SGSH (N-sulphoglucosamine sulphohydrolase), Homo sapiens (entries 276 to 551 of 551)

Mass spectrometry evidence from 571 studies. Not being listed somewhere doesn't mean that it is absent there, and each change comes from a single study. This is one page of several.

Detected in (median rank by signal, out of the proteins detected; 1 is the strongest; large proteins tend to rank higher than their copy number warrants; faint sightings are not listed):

bronchoalveolar lavage fluid — #3100 of 4600 (1 study)
transplanted colon organoids — #3100 of 4700 (1 study)
Hs 578T cells — #3400 of 5600 (2 studies, 3200 to 3700)
carotid atherosclerotic plaque — #3100 of 4400 (1 study)
induced pluripotent stem cells — #4100 of 7800 (6 studies, 3400 to 5100)
intestinal organoid monolayers (Homo sapiens with microbial community) — #3700 of 6300 (1 study)
HT-1080 cells — #3300 of 5000 (1 study)
A549 cells — #4100 of 7700 (8 studies, middle half 3000 to 4400)
iPSC-derived cardiac cells — #3900 of 6800 (1 study)
embryonic stem cells — #4000 of 7100 (2 studies, 3200 to 4700)
MIA PaCa-2 cells — #3700 of 6100 (5 studies, 700 to 4000)
induced neurons — #4100 of 7600 (3 studies, 2000 to 4700)
MDA-MB-231 cells — #3900 of 6500 (12 studies, middle half 3100 to 4300)
Ewing sarcoma cells — #4100 of 7300 (1 study)
HFFF-TERT fibroblasts (Homo sapiens with Vaccinia virus) — #4100 of 7200 (1 study)
HFFF-TERT fibroblasts — #4100 of 7000 (1 study)
BT-549 cells — #4100 of 7000 (1 study)
PNT1A cells — #3600 of 5300 (1 study)
pancreatic tumor — #4500 of 8200 (2 studies, 3200 to 5800)
Huh7 cells (Homo sapiens with SARS coronavirus) — #4000 of 6500 (1 study)
iPSC-derived neuronal cells — #4300 of 7600 (1 study)
pancreatic neuroendocrine neoplasm — #4100 of 7000 (1 study)
BT-474 cells — #4500 of 8000 (2 studies, 4000 to 4900)
D283 Med cells — #4900 of 9600 (1 study)
NCI-H929 cells — #4700 of 8500 (1 study)
stem cell-derived cerebral organoids — #3800 of 5600 (1 study)
testis — #3800 of 5700 (1 study)
MD55A3 cells — #4500 of 7700 (1 study)
HCT116 cells — #4400 of 7300 (8 studies, middle half 3800 to 5200)
SKOV3-IP1 cells — #4100 of 6300 (1 study)
embryoid bodies — #4400 of 7200 (1 study)
Huh7 cells — #4700 of 8200 (5 studies, 4000 to 5500)
MDA-MB-468 cells — #4900 of 8800 (2 studies, 3800 to 6100)
HT-29 cells — #5100 of 9100 (3 studies, 2100 to 5800)
cancer cell lines — #4400 of 6600 (1 study)
U2OS cells — #4900 of 8100 (4 studies, 2900 to 5300)
LS180 cells — #5600 of 11000 (1 study)
SUM159PT cells — #4300 of 6400 (1 study)
head and neck squamous cell carcinoma tumor — #5200 of 9200 (1 study)
jejunal enteroids — #4500 of 6700 (1 study)
WM239A cells — #4700 of 7200 (1 study)
A549 cells (Homo sapiens with Influenza A virus) — #5200 of 8800 (2 studies, 4900 to 5600)
JJN-3 cells — #5100 of 8400 (1 study)
SK-N-BE(2) cells — #4800 of 7600 (1 study)
HAP1 cells — #5000 of 7900 (4 studies, 4100 to 6000)
fibroblasts (Homo sapiens with human cytomegalovirus) — #4600 of 6600 (1 study)
giant cell tumor of bone cells — #4700 of 7000 (1 study)
Huh7 cells (Homo sapiens with MERS coronavirus) — #4800 of 6900 (1 study)
metastatic pancreatic ductal adenocarcinoma tumor — #4800 of 7000 (1 study)
DAOY cells — #4900 of 7000 (1 study)
Calu-3 cells — #5100 of 7400 (2 studies, 5000 to 5100)
SU.86.86 cells — #5300 of 7900 (1 study)
cultured cancer cells — #5400 of 8300 (1 study)
BT-20 cells — #5400 of 8100 (1 study)
1321N1 cells — #6200 of 11000 (1 study)
NCI-H1975 cells — #5400 of 7900 (1 study)
SK-MEL-147 cells — #5400 of 8000 (1 study)
NCI-H2030 cells — #5400 of 7900 (1 study)
MV4-11 cells — #5800 of 8400 (2 studies, 5100 to 6500)
NCI-H660 cells — #6400 of 9500 (1 study)
Merkel cell carcinoma xenograft tumor (Homo sapiens with Mus musculus) — #7100 of 11000 (1 study)

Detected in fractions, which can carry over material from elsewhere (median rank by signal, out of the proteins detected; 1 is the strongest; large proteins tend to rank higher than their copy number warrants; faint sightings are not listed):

IMR-90 cells, lysosomes — #55 of 1300 (1 study)
HEK293T cells, lysosomes — #130 of 2700 (1 study)
A549 cells, late endosomes (Homo sapiens with Influenza A virus) — #290 of 7200 (1 study)
MDA-MB-231 cells, culture medium — #320 of 2700 (1 study)
urine, extracellular vesicles — #390 of 2700 (3 studies, 240 to 820)
engineered vascular tissue, soluble extract — #800 of 8100 (1 study)
A549 cells, early endosomes (Homo sapiens with Influenza A virus) — #1000 of 7400 (1 study)
RKO cells, culture medium — #600 of 2200 (1 study)
mesenchymal stromal cells, extracellular vesicles — #630 of 2200 (1 study)
metastatic melanoma tissue, extracellular vesicles — #1200 of 6000 (1 study)
ASC52telo cells, extracellular vesicles — #1000 of 3700 (1 study)
fibroblasts, organelles — #1700 of 6700 (1 study)
fibroblasts, organelles (Homo sapiens with Murine respirovirus) — #1800 of 6700 (1 study)

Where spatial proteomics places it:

lysosome — U2OS cells, MRC-5 cells, fibroblasts, HFFF2 cells, liver, SGBS adipocytes, SGBS preadipocytes, iNeurons, A549 cells

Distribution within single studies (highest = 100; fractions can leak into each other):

prostate cancer cell lines 100, central nervous system cancer cell lines 75, soft tissue cancer cell lines 72, thyroid cancer cells 69, down to haematopoietic and lymphoid cancer cell lines 17
hCMEC/D3 cells crude membranes 100, HBMEC/ciB cells crude membranes 78, hCMEC/D3 cells plasma membrane 66, HBMEC/ciB cells plasma membrane 23
MDA-MB-157 cells 100, T47D cells 86, HCC1419 cells 80, MCF7 cells 74, down to SUM149PT cells 40
HCC2157 cells 100, MDA-MB-231 cells 89, SUM185PE cells 78, MDA-MB-453 cells 69, down to BT-549 cells 43
Kupffer cells 100, hepatic stellate cells 84, liver sinusoidal endothelial cells 75, hepatocytes 8
foreskin fibroblasts 100, embryoid bodies 53, induced pluripotent stem cells 36
foreskin fibroblasts 100, embryoid bodies 70, embryonic stem cells 35
COG-LL-355h cells 100, Kasumi-10 cells 57, MOLT-13 cells 53, SUP-B15 cells 47, down to HPB-ALL cells 8
TT cells 100, SU.86.86 cells 26, KYSE-270 cells 19
foreskin fibroblasts 100, 2102Ep cells 20, embryonic stem cells 10
HUVEC 100, iPSC-derived endothelial cells 46, induced pluripotent stem cells 6
stromal vascular fraction 100, white adipose tissue 54, adipocytes 32
SNU-387 cells 100, HepG2 cells 81, HLF cells 29, Hep3B cells 27, down to HuH-1 cells 10
cancer-associated fibroblasts culture medium 100, colorectal cancer cell lines culture medium 49, pancreatic cancer cell lines culture medium 43, lung cancer cell lines culture medium 40
HepG2 cells 100, LNCaP cells 58, GAMG cells 25, HEK293 cells 18, down to A549 cells 2
SNU-387 cells 100, HepG2 cells 81, PH5CH-LTm cells 44, PH5CM-LTb1 cells 42, down to HuH-1 cells 10
NCI-H1975 cells culture medium 100, NCI-H1437 cells culture medium 38, NCI-H23 cells culture medium 10
KURAMOCHI cells 100, OVSAHO cells 67, CaOV3 cells 37, IGROV1 cells 35, down to ES-2 cells 7
fractions of MDA-MB-231 cells: motile vesicles 100, blebbisomes 63, large extracellular vesicles 53, small extracellular vesicles 20

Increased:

human 1BR3-hTERT immortalized fibroblasts | 6 Gy irradiation (48 h) vs untreated, in PBRM1 knockout cells | 2.4× (n=2)
human 22Rv1 prostate cancer cells vs human RWPE-1 benign prostate epithelial cells | 22Rv1 prostate cancer cells vs benign RWPE-1 cells, both in MEM | 2.9× (n=3)
extracellular vesicles isolated from human amniotic fluid | term vs second trimester gestation | 3.5× (n=6)
human ASC/TERT1 adipose-derived mesenchymal stem cells carrying an empty vector | osteogenic induction for 14 days vs growth medium (day 0), mock control cells | 2.1× (n=3)
human ASC/TERT1 adipose-derived mesenchymal stem cells carrying a control shRNA vector | osteogenic induction for 14 days vs growth medium (day 0), control shRNA cells | 1.5× (n=3)
primary human brain astrocytes cultured from healthy cortical tissue | HIV-1 and SARS-CoV-2 co-infection vs mock | 1.3× (n=3)
primary human brain microvascular endothelial cells expanded in culture | 100 µM paraquat (24 h) vs untreated | 1.7× (n=3)
brain organoids derived from human induced pluripotent stem cells | prototypic OROV BeAn infection vs mock | 1.6× (n=3)
human CD4+ T cells infected in vitro with wild-type HIV-1 | tazemetostat vs DMSO, wild-type HIV-1 infection | 1.8× (n=6)
10-week cortical organoids differentiated from human induced pluripotent stem cells vs human induced pluripotent stem cells (UCLiOO017-A-1 line) | cortical organoids (IDMA medium) vs undifferentiated iPSCs | 3.4× (n=3)
10-week cortical organoids differentiated from human induced pluripotent stem cells vs human induced pluripotent stem cells (UCLiOO017-A-1 line) | cortical organoids (BrainPhys medium) vs undifferentiated iPSCs | 7.6× (n=3)
secreted proteins in conditioned medium of cultured human cells | STM METTL3 inhibitor vs DMSO | 1.5× (n=4)
cultured human cells | STM METTL3 inhibitor vs DMSO | 1.5× (n=4)
human neural stem cells differentiated in culture for 14 days vs human neural stem cells in culture | 14 days of differentiation (PBS) vs undifferentiated | 1.6× (n=3)
human neocortex-derived neuroepithelial stem cell cultures | 30 days of differentiation vs undifferentiated stem cells | 5.3× (n=3)
human neocortex-derived neuroepithelial stem cell cultures | 60 days of differentiation vs undifferentiated stem cells | 11× (n=3)
human neocortex-derived neuroepithelial stem cell cultures | 90 days of differentiation vs undifferentiated stem cells | 9× (n=3)
human neocortex-derived neuroepithelial stem cell cultures | 120 days of differentiation vs undifferentiated stem cells | 23× (n=2)
embryoid bodies differentiated from human hi12 iPSCs vs human hi12 induced pluripotent stem cells | embryoid bodies vs iPSCs | 1.3× (n=3)
embryoid bodies differentiated from human H9 embryonic stem cells vs human H9 embryonic stem cells | embryoid body differentiation vs undifferentiated stem cells | 1.7× (n=3)
embryoid bodies differentiated from human HS980 embryonic stem cells vs human HS980 embryonic stem cells | embryoid body differentiation vs undifferentiated stem cells | 1.9× (n=3)
mitoplasts from human HEK293 cells | ATPAF1, ATPAF2 and FMC1 triple knockout vs wild type | 2× (n=2)
human Hep3B hepatoma cells with endogenous PNPLA3 (HiBiT-tagged) | PNPLA3-I148M vs wild-type PNPLA3 | 1.3× (n=8)
human Hep3B hepatoma cells with endogenous PNPLA3 (HiBiT-tagged) | PNPLA3-I148M vs wild-type PNPLA3, both treated with oleic acid for 16 h | 1.5× (n=8)
human HT-1080 fibrosarcoma cells | RSL3 vs vehicle (DMSO) | 1.4× (n=3)
human HT29 colorectal cancer cells | PHD2 and GSTP1 double knockout vs control | 1.9× (n=3)
NP-40-soluble fraction of human IMR90 lung fibroblasts | replicative senescent vs proliferative | 2× (n=4)
NP-40-soluble fraction of human IMR90 lung fibroblasts | replicative senescent vs proliferative, both ATP-supplemented | 2.1× (n=4)
total lysate of human IMR90 lung fibroblasts | replicative senescent vs proliferative | 2× (n=4)
proliferative early-passage human IMR90 lung fibroblasts | Inflachromene (5 days) vs untreated | 2× (n=3)
human IMR90 lung fibroblasts | replicative senescent vs proliferative cells | 1.5× (n=4)
human IMR90 lung fibroblasts | replicative senescence vs proliferative | 1.6× (n=4)
human IMR90 lung fibroblasts | replicative senescence vs proliferative, both treated with 8 uM Bortezomib for 4 h | 1.6× (n=4)
human hiPSC-derived Ngn2-induced neurons vs human hiPSCs | Ngn2-induced neurons (18 days) vs hiPSCs | 4.1× (n=2)
H9 human embryonic stem cells differentiating into induced neurons by NGN2 induction | day 4 vs day 0 of neuronal differentiation | 1.5× (n=2)
H9 human embryonic stem cells differentiating into induced neurons by NGN2 induction | day 6 vs day 0 of neuronal differentiation | 1.8× (n=2)
H9 human embryonic stem cells differentiating into induced neurons by NGN2 induction | day 8 vs day 0 of neuronal differentiation | 1.9× (n=2)
H9 human embryonic stem cells differentiating into induced neurons by NGN2 induction | day 10 vs day 0 of neuronal differentiation | 2.2× (n=2)
H9 human embryonic stem cells differentiating into induced neurons by NGN2 induction | day 12 vs day 0 of neuronal differentiation | 2.1× (n=2)
human iPSC-derived cells carrying doxycycline-inducible NGN2, cultured feeder-free | day 7 of neuronal induction vs undifferentiated iPSCs | 1.8× (n=3)
human iPSC-derived cells carrying doxycycline-inducible NGN2, cultured feeder-free | day 14 of neuronal induction vs undifferentiated iPSCs | 2.6× (n=3)
human iPSC-derived cardiomyocytes | day 60 vs day 5 of maturation, wild type | 2.1× (n=3)
human iPSC-derived cardiomyocytes | day 60 vs day 5 of maturation, cTnC D65A mutant | 7.3× (n=3)
human iPSC-derived endothelial cells vs human induced pluripotent stem cells | iPSC-derived endothelial cells (day 21) vs undifferentiated iPSCs | 7.6× (n=3)
human induced pluripotent stem cells differentiated into keratinocytes in culture | day 17 of differentiation vs day 0 | 4.3× (n=5)
human KOLF2.1J iPSCs differentiated into neurons in culture | day 28 of neuronal differentiation vs undifferentiated iPSCs | 2× (n=5)
human Ff-I01 iPSCs differentiated into hepatocyte-like cells in 2D culture | day 7 of differentiation vs day 0 iPSCs | 2.1× (n=3)
human Ff-I01 iPSCs differentiated into hepatocyte-like cells in 2D culture | day 9 of differentiation vs day 0 iPSCs | 2.3× (n=3)
human Ff-I01 iPSCs differentiated into hepatocyte-like cells in 2D culture | day 11 of differentiation vs day 0 iPSCs | 3.2× (n=3)
human Ff-I01 iPSCs differentiated into hepatocyte-like cells in 2D culture | day 13 of differentiation vs day 0 iPSCs | 2.9× (n=3); this study has 2 more such comparisons
human jejunal enteroids derived from adult stem cells | basal-out suspension culture vs Matrigel culture, both in differentiation medium for 6 days | 5.1× (n=4)
human jejunal enteroids derived from adult stem cells | apical-out suspension culture vs Matrigel culture, both in differentiation medium for 6 days | 17× (n=4)
lysosomes isolated by Lyso-IP from human K562 CRISPRi cells (total lysosomal extract) | MYLIP knockdown vs non-targeting control | 1.6× (n=3)
immortalized human KM155C25 skeletal muscle satellite cells | differentiation day 1 (24 h) vs proliferating myoblasts (day -1) | 1.6× (n=3)
immortalized human KM155C25 skeletal muscle satellite cells | differentiation day 2 (48 h) vs proliferating myoblasts (day -1) | 1.5× (n=3)
immortalized human KM155C25 skeletal muscle satellite cells | differentiation day 3 (72 h) vs proliferating myoblasts (day -1) | 1.4× (n=3)
immortalized human KM155C25 skeletal muscle satellite cells | differentiation day 4 (96 h) vs proliferating myoblasts (day -1) | 1.3× (n=3)
human LNCaP prostate cancer cells vs human RWPE-1 benign prostate epithelial cells | LNCaP prostate cancer cells vs benign RWPE-1 cells, both in MEM | 7.1× (n=3)
human LNCaP cells grown in charcoal-stripped serum medium | 10 nM R1881 vs ethanol vehicle | 1.7× (n=3)
human LNCaP cells | compound T (48 h) vs DMSO | 1.6× (n=3)
human MCF-7 breast cancer cells FACS-sorted from 3D spheroids | co-culture with neural progenitor cells vs spheroids alone | 1.6× (n=4)
human MCF7 breast cancer cells | STARD7 shRNA knockdown vs control shRNA | 1.8× (n=3)
human MCF7 breast cancer cells | long-term estrogen-deprived (LTED) cells in their own estrogen-free medium vs parental cells in normal medium | 2.3× (n=3)
human MCF7 breast cancer cells | long-term estrogen deprivation vs parental regular medium | 1.6× (n=3)
human MDA-MB-231 breast cancer cells | palbociclib (7 days) vs DMSO, in serum-containing medium | 1.4× (n=2)
human MDA-MB-231 breast cancer cells | palbociclib (7 days) vs DMSO, serum-free medium for the last 24 h | 1.7× (n=3)
WHO grade I meningioma tumour tissue from patients | formalin-fixed paraffin-embedded vs fresh frozen preservation | 2.9× (n=8)
human MM.1S multiple myeloma cells | palbociclib (24 h) vs DMSO | 1.3× (n=2)
human MM.1S multiple myeloma cells | YKL-06-102 (24 h) vs DMSO | 1.5× (n=2)
primary human myotubes differentiated in culture from skeletal muscle myoblasts in serum-free medium | day 10 vs day 1 of differentiation, without IGF1 | 1.7× (n=4)
human OE33 oesophageal adenocarcinoma cells | radioresistant OE33R vs parental radiosensitive OE33P | 2.3× (n=4)
human PaTu-8988T pancreatic cancer cells | 5 uM brequinar (24 h) vs DMSO | 1.5× (n=3)
human PC3 prostate cancer cells vs human RWPE-1 benign prostate epithelial cells | PC3 prostate cancer cells vs benign RWPE-1 cells, both in MEM | 6.8× (n=3)
human ReNcell neural stem cells differentiated into neurons | day 3 vs day 0 of neuronal induction, 2D culture | 1.9× (n=2)
human ReNcell neural stem cells differentiated into neurons | day 8 vs day 0 of neuronal induction, 2D culture | 2.7× (n=2)
human ReNcell neural stem cells differentiated into neurons | day 18 vs day 0 of neuronal induction, 2D culture | 3.6× (n=2)
human ReNcell neural stem cells differentiated into neurons | day 3 vs day 0 of neuronal induction, 3D culture | 2.1× (n=2); this study has 2 more such comparisons
human RPE1 cells arrested in G1 with palbociclib | palbociclib 6 days vs 2 days | 1.7× (n=3)
in vitro differentiated human SGBS adipocytes | 10 µM TBBPA vs DMSO (8 days) | 1.9× (n=4)
human SH-SY5Y neuroblastoma cells | differentiated vs undifferentiated, wild type | 1.6× (n=3)
human SH-SY5Y neuroblastoma cells | retinoic acid in 10% FBS for 6 days vs undifferentiated | 2.2× (n=3)
human SH-SY5Y neuroblastoma cells | retinoic acid then retinoic acid plus TPA in 10% FBS for 6 days vs undifferentiated | 2.1× (n=3)
human SH-SY5Y neuroblastoma cells | retinoic acid in 3% FBS for 6 days vs undifferentiated | 1.9× (n=3)
human SH-SY5Y neuroblastoma cells | retinoic acid then retinoic acid plus TPA in 3% FBS for 6 days vs undifferentiated | 2.1× (n=3)
skin tape strips from adults with moderate-to-severe atopic dermatitis, abrocitinib arm | abrocitinib 4 weeks vs before treatment, lesional skin | 2.8× (n=11)
human pluripotent stem cells differentiating into cerebral organoids | 4 days vs 0 min of differentiation | 1.5× (n=4)
human pluripotent stem cells differentiating into cerebral organoids | 8 days vs 0 min of differentiation | 2× (n=4)
post-mortem middle temporal lobe grey matter from human donors | early-onset Alzheimer's disease vs age-matched cognitively unimpaired younger controls | 2× (n=11)
PMA-differentiated human THP-1 macrophages vs human THP-1 cells | PMA-differentiated M0 macrophages vs undifferentiated THP-1 monocytes | quantified only in M0 (n=3)
human U251 glioblastoma cells under continuous temozolomide treatment | temozolomide for 6 days vs untreated | 1.6× (n=5)
human U251 glioblastoma cells under continuous temozolomide treatment | temozolomide for 10 days vs untreated | 1.6× (n=5)
human U251 glioblastoma cells under continuous temozolomide treatment | temozolomide for 13 days vs untreated | 1.6× (n=5)
human U2OS osteosarcoma cells | Nutlin-3a (24 h) vs DMSO, in parental cells | 1.6× (n=10)
human UM-Chor1 chordoma cells expressing Cas9 | TBXT-inhibiting DARPin D4 vs control DARPin E3_5, both with non-targeting sgRNA | 3.9× (n=3)
human UM-Chor1 chordoma cells expressing Cas9 | TBXT-inhibiting DARPin D4 vs control DARPin E3_5, both with IGFBP3 knockout | 2.6× (n=3)
secreted proteins in culture medium of human WI-26 fibroblasts | GRASP55 knockout vs wild type | 3.4× (n=4)
human WI-38 fibroblast cells | aging vs control | 3.9×

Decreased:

human A375 melanoma cells | CR-1-31-B (10 nM, 36 h) vs DMSO | 1.8× (n=4)
BRAF-inhibitor-resistant human A375R melanoma cells selected with PLX4032 | CR-1-31-B (10 nM, 36 h) vs DMSO | 1.8× (n=4)
primary B cells isolated from human peripheral blood and cultured | EBV infection (2 days) vs uninfected | 1.8× (n=3)
primary B cells isolated from human peripheral blood and cultured | EBV infection (4 days) vs uninfected | 2.5× (n=3)
primary B cells isolated from human peripheral blood and cultured | EBV infection (7 days) vs uninfected | 2.4× (n=3)
human bone marrow-derived mesenchymal stromal cells expanded in culture | adipogenic differentiation (14 days) vs undifferentiated | 1.7× (n=5)
human C3A hepatocellular carcinoma cells | 3D culture vs 2D culture | 2.4× (n=3)
colon tissue from colorectal cancer patients | colorectal cancer tumor vs adjacent normal tissue | 1.7× (n=45)
primary human coronary artery endothelial cells cultured for 7 days | 1% O2 vs 20% O2 for 7 days | 1.7× (n=5)
cultured human cells | Toxoplasma gondii infection vs uninfected | quantified only in uninfected (n=6)
human HCT116 colorectal cancer cells | BRG1 knockout after 8 months vs early time point | 1.6× (n=2)
lysosomes purified from human HEK293T cells | LYSET knockout vs wild type | 17× (n=3)
immature hepatocytes (day 16 of differentiation) derived from human embryonic stem cells | HNF4A DNA-binding domain deletion vs wild type, at day 16 | 1.7× (n=4)
human induced pluripotent stem cells 201B7 vs human dermal fibroblasts HDF1388 in culture | iPSC 201B7 vs parental dermal fibroblasts | 14× (n=3)
laser-microdissected inner epidermis (excluding stratum corneum) of human skin biopsies | lesional psoriasis skin vs healthy control skin | 1.7× (n=8)
human induced pluripotent stem cells differentiated into keratinocytes in culture | passage 0 vs day 17 of differentiation | 2.1× (n=5)
lysosomes isolated by Lyso-IP from human K562 CRISPRi cells (total lysosomal extract) | ATP6V1E1 knockdown vs non-targeting control | 3.9× (n=3)
early-stage non-small cell lung cancer tumours | squamous cell carcinoma vs adenocarcinoma | 1.4× (n=32)
early-stage non-small cell lung cancer tumours | large cell carcinoma vs adenocarcinoma | 1.3× (n=22)
early-stage non-small cell lung cancer tumours | large cell neuroendocrine carcinoma vs adenocarcinoma | 1.4× (n=10)
conditioned medium of human LX-2 hepatic stellate cell line | TGF-β1 vs untreated | 1.8× (n=4)
IL-2 expanded human MAIT cells isolated from blood and cultured | stimulation (anti-CD3/CD28, IL-12, IL-18, 18 h) vs IL-2 only | 1.6× (n=4)
soluble nuclear fraction of human MB135 myoblasts with inducible PABPN1 Ala16 | doxycycline-induced expanded PABPN1 (Ala16) vs vehicle | 2× (n=3)
human MDA-MB-231 triple-negative breast cancer cells | radioresistant vs parental (radiosensitive) | 14× (n=3)
human monocyte-derived M1 macrophages (M-CSF differentiated, then LPS and IFN-γ for 2 days) | extracellular ORF8 (12 h) vs mock | 1.5× (n=3)
monocyte-derived myeloid cells from healthy human blood donors | CAF-induced MDSC vs immature dendritic cells | 1.6× (n=3)
primary human myotubes differentiated in culture from skeletal muscle myoblasts in serum-free medium | IGF1 supplementation vs none, day 9 of differentiation | 1.6× (n=4)
primary human myotubes differentiated in culture from skeletal muscle myoblasts in serum-free medium | IGF1 supplementation vs none, day 10 of differentiation | 1.5× (n=4)
formalin-fixed paraffin-embedded pancreas tissue from people | pancreatic ductal adenocarcinoma vs normal | 3.3× (n=9)
human PaTu-8902 pancreatic cancer cells | 5 uM brequinar (7 days) vs DMSO | 2× (n=3)
human induced pluripotent stem cell-derived retinal pigment epithelium monolayers | 48 h after enzymatic dissociation vs undissociated monolayer | 1.7× (n=3)
in vitro differentiated human SGBS adipocytes | rosiglitazone vs DMSO (8 days) | 2.3× (n=3)
full-thickness skin biopsies from leg wounds of healthy older adults | 2 days after wounding vs 1 day after wounding | 1.6× (n=14)
full-thickness skin biopsies from leg wounds of healthy older adults | 7 days after wounding vs 1 day after wounding | 2.3× (n=14)
human SW1222 colorectal cancer cells | hypoxia vs normoxia, both at pH 7.4 | 2× (n=3)
human U251 glioblastoma cells under continuous temozolomide treatment | temozolomide for 21 days vs untreated | 1.8× (n=5)
human U-2 OS osteosarcoma cells | 32 °C vs 37 °C in non-silencing control cells | 1.6× (n=4)
human U-2 OS osteosarcoma cells | 32 °C vs 37 °C in CPSF6 knockdown cells | 1.6× (n=4)
urine of adult people | CKD stage 5 vs healthy controls | 15× (n=6)
urine of adult people | CKD stage 5 vs CKD stage 1 | 13× (n=9)

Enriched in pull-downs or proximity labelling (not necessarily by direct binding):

anti-HA pull-downs from human A549 cells constitutively expressing HA-tagged proteins | HA-calnexin pull-down vs HA tag alone, mock-infected | quantified only in CNX mock (n=4)
neutravidin pull-downs of clicked probe-labeled proteins from human epithelial cancer cells | x-alk-TA probe with UV vs without UV | quantified only in x-alk-TA UV (n=4)
lysosome immunoprecipitates (LysoIP, HA-tagged) from patient-derived glioblastoma stem-like cells vs FLAG-tag control immunoprecipitates from patient-derived glioblastoma stem-like cells | HA lysosome IP vs FLAG control IP, both DMSO-treated | quantified only in HA DMSO (n=4)
lysosome immunoprecipitations from human 293T cells expressing tagged TMEM192 | TMEM192-3xHA vs TMEM192-2xFLAG IP, in TECPR2 mutant cells | 580× (n=4)
probe-labelled protein enrichments from human HEK293T cells | N3pSof probe (100 µM) vs DMSO | 2.7× (n=4)
probe-labelled protein enrichments from human HEK293T cells | N3pSof probe (200 µM) vs DMSO | 8.2× (n=4)
probe-labelled protein enrichments from human HEK293T cells | proN6pA probe (100 µM) vs DMSO | 9.3× (n=4)
streptavidin pull-downs of newly synthesized extracellular matrix proteins from human NCI-H358 lung carcinoma cell tumoroids | Ac4GalNAz-labelled pull-down vs vehicle (DMSO) pull-down | quantified only in tumoroid Ac4GalNAz (n=4)
primary high-grade serous ovarian cancer cells derived from patient ascites and cultured ex vivo | 3D spheres enriched for cancer stem cells vs adherent 2D culture | 4.7× (n=10)

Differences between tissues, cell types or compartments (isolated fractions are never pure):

Homo sapiens | embryonal carcinoma cells vs foreskin fibroblasts | 4.1× lower (n=3)
Homo sapiens A549 cells | late vs early endosomes, infected without amphotericin B | 5.4× higher (n=3)
Homo sapiens | primary adipocytes vs stromal vascular fraction | 2.7× lower (n=7)
Homo sapiens culture medium | CAF secretome vs colorectal cancer cell secretome | 1.7× higher (n=9)
Homo sapiens | cancer-associated fibroblasts vs cancer cell lines | 4.9× higher (n=3)
Homo sapiens CD4+ T cells | nucleus vs cytosol, resting cells | 3.3× lower (n=3)
Homo sapiens CD4+ T cells | membrane/organelle fraction vs cytosol, resting cells | 1.5× lower (n=3)
Homo sapiens | CD8+ T cells vs B cells | 23× higher (n=4)
cortical brain tissue of healthy adult humans | isolated cerebral vessels vs bulk cortical tissue | 3.4× higher (n=4)
Homo sapiens | cultured fibroblasts vs cultured keratinocytes | 2.9× higher (n=5)
conditioned medium of human DiFi colorectal cancer cells | exomeres vs extracellular vesicle pellet, 2D culture | quantified only in Exomere 2D (n=3)
conditioned medium of human DiFi colorectal cancer cells | supermeres vs extracellular vesicle pellet, 2D culture | quantified only in Supermere 2D (n=3)
conditioned medium of human DiFi colorectal cancer cells | exomeres vs extracellular vesicle pellet, 3D culture | 9.3× higher (n=3)
conditioned medium of human DiFi colorectal cancer cells | supermeres vs extracellular vesicle pellet, 3D culture | 7.8× higher (n=3)
Homo sapiens | embryonic stem cells vs foreskin fibroblasts | 9.1× lower (n=3)
laser-microdissected epithelial cells from human fallopian tube lesions and high-grade serous carcinoma | FOXJ1-positive vs FOXJ1-negative epithelium | 1.6× lower (n=25)
laser-capture microdissected formalin-fixed lung tissue from humans | fibroblastic foci vs IPF alveoli | 3.8× lower (n=12)
Homo sapiens | fibroblasts vs iPSCs | 2.6× higher (n=3)
Homo sapiens | foreskin fibroblasts vs HS980 embryonic stem cells | 2.8× higher (n=3)
Homo sapiens HBMEC/ciB cells | plasma membrane vs crude membrane in HBMEC/ciB cells | 2.9× lower (n=3)
Homo sapiens plasma membrane | HBMEC/ciB vs hCMEC/D3 plasma membrane | 2.4× lower (n=3)
Homo sapiens hCMEC/D3 cells | plasma membrane vs crude membrane in hCMEC/D3 cells | 1.6× lower (n=3)
Homo sapiens | immortalized HCMEC/D3 cells vs primary HBMVEC | 3× lower (n=3)
Homo sapiens HEK293F cells | nuclear fraction vs cytoplasmic fraction | quantified only in cytoplasm input (n=4)
Homo sapiens | hepatic stellate cells vs hepatocytes | 11× higher (n=3)
Homo sapiens | HepG2 cells vs PH5CH hepatocytes | 4.5× higher (n=3)
Homo sapiens | HUVECs vs iPSCs | 13× higher (n=3)
Homo sapiens | KURAMOCHI vs OVSAHO cells | 1.5× higher (n=6)
Homo sapiens | KURAMOCHI vs NIHOVCAR3 cells | 6.1× higher (n=6)
Homo sapiens | KURAMOCHI vs CAOV3 cells | 2.5× higher (n=6)
Homo sapiens | liver sinusoidal endothelial cells vs hepatocytes | 9.2× higher (n=3)
extracellular vesicles from human MDA-MB-231 breast cancer cells | MoVes vs small EVs | 5.3× higher (n=3)
Homo sapiens | monocytes vs CD8+ T cells | 4.9× lower (n=4)
Homo sapiens | islets vs exocrine tissue, non-pregnant | 1.6× lower (n=6)
Homo sapiens | PC3 vs 22RV1 cells, both vehicle controls in full medium | 1.8× lower (n=2)
Homo sapiens | fibroblast-like synoviocytes vs mesenchymal stromal cells | 3.6× higher (n=5)